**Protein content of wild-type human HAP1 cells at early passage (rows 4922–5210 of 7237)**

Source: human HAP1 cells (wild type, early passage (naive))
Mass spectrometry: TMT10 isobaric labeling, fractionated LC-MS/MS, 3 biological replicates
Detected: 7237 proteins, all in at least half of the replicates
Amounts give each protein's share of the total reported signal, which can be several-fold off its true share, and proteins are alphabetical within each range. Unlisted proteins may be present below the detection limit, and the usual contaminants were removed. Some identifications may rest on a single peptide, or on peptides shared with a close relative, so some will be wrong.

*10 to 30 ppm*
gene name,protein name
ADAT3,"HCG22695, isoform CRA_a"
ADNP2,Activity-dependent neuroprotector homeobox protein 2
AGTPBP1,Cytosolic carboxypeptidase 1
AK6,Adenylate kinase isoenzyme 6
ALKBH1,DNA oxidative demethylase ALKBH1
ALKBH4,Alpha-ketoglutarate-dependent dioxygenase alkB homolog 4
AMACR,Alpha-methylacyl-CoA racemase
ANKRD28,Serine/threonine-protein phosphatase 6 regulatory ankyrin repeat subunit A
AP1S1,AP-1 complex subunit sigma-1A
AP4B1,AP-4 complex subunit beta-1
ARFGEF3,Brefeldin A-inhibited guanine nucleotide-exchange protein 3
ARG2,"Arginase-2, mitochondrial"
ARHGAP19,Rho GTPase-activating protein 19
ARHGEF11,Rho guanine nucleotide exchange factor 11
ARHGEF40,Rho guanine nucleotide exchange factor 40
ARID3A,AT-rich interactive domain-containing protein 3A
ARL6IP4,ADP-ribosylation factor-like protein 6-interacting protein 4
ARNT,Aryl hydrocarbon receptor nuclear translocator
ASL,Argininosuccinate lyase
ATP9A,Probable phospholipid-transporting ATPase IIA
ATPAF2,ATP synthase mitochondrial F1 complex assembly factor 2
ATRIP,ATR-interacting protein
BACC1,Chromatin complexes subunit BAP18
BARD1,BRCA1-associated RING domain protein 1
BRD9,Bromodomain-containing protein 9
C18ORF8,Regulator of MON1-CCZ1
C1orf52,UPF0690 protein C1orf52
C3orf38,Uncharacterized protein C3orf38
CA5B,"Carbonic anhydrase 5B, mitochondrial"
CAMK2G,Calcium/calmodulin-dependent protein kinase type II subunit gamma
CAMK4,Calcium/calmodulin-dependent protein kinase type IV
CAPN15,Calpain-15
CAPNS1,Calpain small subunit 1
CBX1,Chromobox protein homolog 1
CBX2,Chromobox protein homolog 2
CBX4,E3 SUMO-protein ligase CBX4
CCDC186,Coiled-coil domain-containing protein 186
CD55,Complement decay-accelerating factor
CDK2AP1,Cyclin-dependent kinase 2-associated protein 1
CDK8,Cyclin-dependent kinase 8
CECR2,Cat eye syndrome critical region protein 2
CENPM,Centromere protein M
CFAP44,Cilia- and flagella-associated protein 44
CHD6,Chromodomain-helicase-DNA-binding protein 6
CHSY1,Chondroitin sulfate synthase 1
CIAO2A,Cytosolic iron-sulfur assembly component 2A
CLDND1,Claudin domain-containing protein 1
COA1,Cytochrome c oxidase assembly factor 1 homolog
COX14,Cytochrome c oxidase assembly protein COX14
CPAP,Centrosomal P4.1-associated protein
CRYBG3,Very large A-kinase anchor protein
CST3,Cystatin-C
CSTF2T,Cleavage stimulation factor subunit 2 tau variant
CTU1,Cytoplasmic tRNA 2-thiolation protein 1
CYP2S1,Cytochrome P450 2S1
DAAM1,Disheveled-associated activator of morphogenesis 1
DAB2IP,Disabled homolog 2-interacting protein
DAPK1,Death-associated protein kinase 1
DCAF5,DDB1- and CUL4-associated factor 5
DCUN1D1,DCN1-like protein 1
DCUN1D4,DCN1-like protein 4
DEGS1,Sphingolipid delta(4)-desaturase DES1
DGKE,Diacylglycerol kinase
DHRS11,Dehydrogenase/reductase SDR family member 11
DHX34,Probable ATP-dependent RNA helicase DHX34
DIP2C,Disco-interacting protein 2 homolog C
DLG5,Disks large homolog 5
DNAJC17,DnaJ homolog subfamily C member 17
DNM1,Dynamin-1
DPAGT1,UDP-N-acetylglucosamine--dolichyl-phosphate N-acetylglucosaminephosphotransferase
DPH2,2-(3-amino-3-carboxypropyl)histidine synthase subunit 2
DPY19L1,Protein C-mannosyl-transferase DPY19L1
DPY19L3,Protein C-mannosyl-transferase DPY19L3
DTNB,Dystrobrevin beta
DYM,Dymeclin
DYNC2LI1,Cytoplasmic dynein 2 light intermediate chain 1
EDEM3,ER degradation-enhancing alpha-mannosidase-like protein 3
ENDOD1,Endonuclease domain-containing 1 protein
ENGASE,Cytosolic endo-beta-N-acetylglucosaminidase
ENPP1,Ectonucleotide pyrophosphatase/phosphodiesterase family member 1
EPS15,Epidermal growth factor receptor substrate 15
ERAP2,Endoplasmic reticulum aminopeptidase 2
ERF,ETS domain-containing transcription factor ERF
ERGIC3,Endoplasmic reticulum-Golgi intermediate compartment protein 3
ERI3,ERI1 exoribonuclease 3
ETHE1,"Persulfide dioxygenase ETHE1, mitochondrial"
FAM83H,Protein FAM83H
FBXO11,F-box only protein 11
FBXO45,F-box/SPRY domain-containing protein 1
FBXO5,F-box only protein 5
FBXO6,F-box only protein 6
FLYWCH2,FLYWCH family member 2
FOXP4,Forkhead box protein P4
FOXRED2,FAD-dependent oxidoreductase domain-containing protein 2
FRA10AC1,Protein FRA10AC1
FUCA2,Plasma alpha-L-fucosidase
GDAP2,Ganglioside-induced differentiation-associated protein 2
GLCE,D-glucuronyl C5-epimerase
GLIPR2,Golgi-associated plant pathogenesis-related protein 1
GMEB1,Glucocorticoid modulatory element-binding protein 1
GNAI1,Guanine nucleotide-binding protein G(i) subunit alpha-1
GPATCH2,G patch domain-containing protein 2
GPBP1,"GC-rich promoter binding protein 1, isoform CRA_c"
GRK6,Protein-serine/threonine kinase
GULP1,PTB domain-containing engulfment adapter protein 1
HDAC4,Histone deacetylase 4
HIVEP1,Zinc finger protein 40
HLCS,Biotin--protein ligase
HPS3,BLOC-2 complex member HPS3
HPS5,BLOC-2 complex member HPS5
IBTK,Inhibitor of Bruton tyrosine kinase
ICMT,Protein-S-isoprenylcysteine O-methyltransferase
ING3,Inhibitor of growth protein
INPP4A,Inositol polyphosphate-4-phosphatase type I A
IP6K1,Inositol hexakisphosphate kinase 1
ISG20L2,Interferon-stimulated 20 kDa exonuclease-like 2
ITFG1,T-cell immunomodulatory protein
ITM2A,Integral membrane protein 2A
JAK1,Tyrosine-protein kinase JAK1
KANSL1,KAT8 regulatory NSL complex subunit 1
KCTD10,BTB/POZ domain-containing adapter for CUL3-mediated RhoA degradation protein 3
KIAA0319L,Dyslexia-associated protein KIAA0319-like protein
KIAA0430,Meiosis arrest female protein 1
KIAA1191,Putative monooxygenase p33MONOX
KIFAP3,Kinesin-associated protein 3
KLF16,Krueppel-like factor 16
KLHL22,Kelch-like protein 22
KMT2B,Histone-lysine N-methyltransferase 2B
LDB1,LIM domain-binding protein 1
LETMD1,LETM1 domain-containing protein 1
LGR4,Leucine-rich repeat-containing G-protein coupled receptor 4
LIN9,Protein lin-9 homolog
LPCAT3,Lysophospholipid acyltransferase 5
LPP,Lipoma-preferred partner
LRIF1,Ligand-dependent nuclear receptor-interacting factor 1
LYRM2,LYR motif-containing protein 2
LZTS2,Leucine zipper putative tumor suppressor 2
MACIR,Macrophage immunometabolism regulator
MACO1,Macoilin
MAGI1,"Membrane-associated guanylate kinase, WW and PDZ domain-containing protein 1"
MAPK8,Mitogen-activated protein kinase 8
MAPKAP1,Target of rapamycin complex 2 subunit MAPKAP1
MBD1,Methyl-CpG-binding domain protein 1
MBOAT2,Membrane-bound glycerophospholipid O-acyltransferase 2
MCM8,DNA helicase MCM8
MEX3A,RNA-binding protein MEX3A
MIS12,Protein MIS12 homolog
MLLT10,Protein AF-10
MOCS2,Molybdopterin synthase sulfur carrier subunit
MON1B,Vacuolar fusion protein MON1 homolog B
MRPL32,Large ribosomal subunit protein bL32m
MRPL46,Large ribosomal subunit protein mL46
MTMR3,"Myotubularin related protein 3, isoform CRA_e"
MTMR9,Myotubularin-related protein 9
NADK,NAD kinase
NAGLU,Alpha-N-acetylglucosaminidase
NCOA3,Nuclear receptor coactivator 3
NDUFA5,NADH dehydrogenase [ubiquinone] 1 alpha subcomplex subunit 5
NDUFAF6,"NADH dehydrogenase (ubiquinone) complex I, assembly factor 6"
NDUFV2,"NADH dehydrogenase [ubiquinone] flavoprotein 2, mitochondrial"
NEDD8,Protein NEDD8-MDP1
NEK4,Serine/threonine-protein kinase Nek4
NEMP1,Nuclear envelope integral membrane protein 1
NEURL4,Neuralized-like protein 4
NFATC2IP,NFATC2-interacting protein
NOCT,Nocturnin
NOVA2,RNA-binding protein Nova-2
NR2C2,Nuclear receptor subfamily 2 group C member 2
NRDE2,Nuclear exosome regulator NRDE2
NRF1,Nuclear respiratory factor 1
NUDT1,Oxidized purine nucleoside triphosphate hydrolase
NUDT15,Nucleotide triphosphate diphosphatase NUDT15
NUDT16L1,Protein syndesmos
NUDT8,Mitochondrial coenzyme A diphosphatase NUDT8
OFD1,Oral-facial-digital syndrome 1 protein
OSBPL10,Oxysterol-binding protein-related protein 10
PBX1,Pre-B-cell leukemia transcription factor 1
PCTP,Phosphatidylcholine transfer protein
PDSS2,All trans-polyprenyl-diphosphate synthase PDSS2
PIAS2,E3 SUMO-protein ligase PIAS2
PIGC,Phosphatidylinositol N-acetylglucosaminyltransferase subunit C
PISD,"Phosphatidylserine decarboxylase proenzyme, mitochondrial"
PJA1,E3 ubiquitin-protein ligase Praja-1
PLA2G15,Group XV phospholipase A2
PLD3,5'-3' exonuclease PLD3
PLEKHF1,Pleckstrin homology domain-containing family F member 1
PLEKHG1,Pleckstrin homology domain-containing family G member 1
PLEKHM2,Pleckstrin homology domain-containing family M member 2
PLEKHO2,Pleckstrin homology domain-containing family O member 2
POU2F1,"POU domain, class 2, transcription factor 1"
PRELID1,"PRELI domain-containing protein 1, mitochondrial"
PRKAA2,5'-AMP-activated protein kinase catalytic subunit alpha-2
PRKCA,Protein kinase C alpha type
PRKCI,Protein kinase C iota type
PSRC1,Proline/serine-rich coiled-coil protein 1
PTCD2,"Pentatricopeptide repeat-containing protein 2, mitochondrial"
PTDSS2,Phosphatidylserine synthase 2
PTOV1,Prostate tumor-overexpressed gene 1 protein
PTPRD,Receptor-type tyrosine-protein phosphatase delta
PTS,6-pyruvoyl tetrahydrobiopterin synthase
PUS3,tRNA pseudouridine(38/39) synthase
PYCRL,Pyrroline-5-carboxylate reductase
R3HDM1,R3H domain-containing protein 1
RAB4A,Ras-related protein Rab-4A
RAD1,Cell cycle checkpoint protein RAD1
RAP2B,Ras-related protein Rap-2b
REPIN1,DNA-binding protein REPIN1
RFX3,Transcription factor RFX3
RHOT2,Mitochondrial Rho GTPase 2
RLF,Zinc finger protein Rlf
ROR2,Tyrosine-protein kinase transmembrane receptor ROR2
RP9,Retinitis pigmentosa 9 protein
RPP14,Ribonuclease P protein subunit p14
RRM2B,Ribonucleoside-diphosphate reductase subunit M2 B
SALL3,Sal-like protein 3
SCLT1,Sodium channel and clathrin linker 1
SEPT10,"Septin 10, isoform CRA_c"
SEPTIN3,Neuronal-specific septin-3
SERF2,Small EDRK-rich factor 2
SHROOM4,Protein Shroom4
SIRPA,Tyrosine-protein phosphatase non-receptor type substrate 1
SLC25A16,Solute carrier family 25 member 16
SLC27A3,Long-chain fatty acid transport protein 3
SLC35E1,Solute carrier family 35 member E1
SLC44A1,Choline transporter-like protein 1
SLC5A6,Sodium-dependent multivitamin transporter
SLC6A9,Transporter
SLC9A6,Sodium/hydrogen exchanger 6
SMARCA2,SWI/SNF-related matrix-associated actin-dependent regulator of chromatin subfamily A member 2
SMYD3,Histone-lysine N-methyltransferase SMYD3
SNAPC4,snRNA-activating protein complex subunit 4
SNRNP27,U4/U6.U5 small nuclear ribonucleoprotein 27 kDa protein
SNRNP48,U11/U12 small nuclear ribonucleoprotein 48 kDa protein
SNX8,Sorting nexin-8
SOX21,Transcription factor SOX-21
SP1,Transcription factor Sp1
SSR2,Translocon-associated protein subunit beta
STAM,Signal transducing adapter molecule 1
STK25,Serine/threonine-protein kinase 25
SUOX,"Sulfite oxidase, mitochondrial"
SYVN1,E3 ubiquitin-protein ligase synoviolin
TAF5L,TAF5-like RNA polymerase II p300/CBP-associated factor-associated factor 65 kDa subunit 5L
TAP2,Antigen peptide transporter 2
TBC1D8B,TBC1 domain family member 8B
TCF7L1,Transcription factor 7-like 1
TENT4A,Terminal nucleotidyltransferase 4A
TGFBR1,Receptor protein serine/threonine kinase
THAP12,52 kDa repressor of the inhibitor of the protein kinase
TIMM13,Mitochondrial import inner membrane translocase subunit Tim13
TINF2,TERF1-interacting nuclear factor 2
TMEM205,Transmembrane protein 205
TMEM87A,Transmembrane protein 87A
TMEM9,Transmembrane protein 9
TMLHE,"Trimethyllysine dioxygenase, mitochondrial"
TNIK,TRAF2 and NCK-interacting protein kinase
TNPO2,Transportin-2
TOR1B,Torsin-1B
TPST1,Protein-tyrosine sulfotransferase 1
TRIM38,E3 ubiquitin-protein ligase TRIM38
TRIM5,Tripartite motif-containing protein 5
TRIO,Triple functional domain protein
TRMT10A,tRNA methyltransferase 10 homolog A
TRPT1,tRNA 2'-phosphotransferase 1
TSPAN3,Tetraspanin-3
TTC39C,Tetratricopeptide repeat protein 39C
UCHL3,Ubiquitin carboxyl-terminal hydrolase
UEVLD,Ubiquitin-conjugating enzyme E2 variant 3
ULBP1,UL16-binding protein 1
UQCC3,Ubiquinol-cytochrome-c reductase complex assembly factor 3
USP46,Ubiquitin carboxyl-terminal hydrolase 46
VPS25,Vacuolar protein-sorting-associated protein 25
VPS72,Vacuolar protein sorting-associated protein 72 homolog
VRK3,Inactive serine/threonine-protein kinase VRK3
WDCP,WD repeat and coiled-coil-containing protein
WFS1,Wolframin
WIPF2,WAS/WASL-interacting protein family member 2
WNK3,Serine/threonine-protein kinase WNK3
ZCCHC4,rRNA N(6)-adenosine-methyltransferase ZCCHC4
ZCCHC7,Zinc finger CCHC domain-containing protein 7
ZDHHC13,Palmitoyltransferase ZDHHC13
ZFP91,"HCG2042749, isoform CRA_d"
ZNF316,Zinc finger protein 316
ZNF330,Zinc finger protein 330
ZNF579,Zinc finger protein 579
ZNF706,Zinc finger protein 706
ZNF718,Zinc finger protein 718
ZNF85,Zinc finger protein 85
ZSCAN16,Zinc finger and SCAN domain-containing protein 16
ZYG11B,Protein zyg-11 homolog B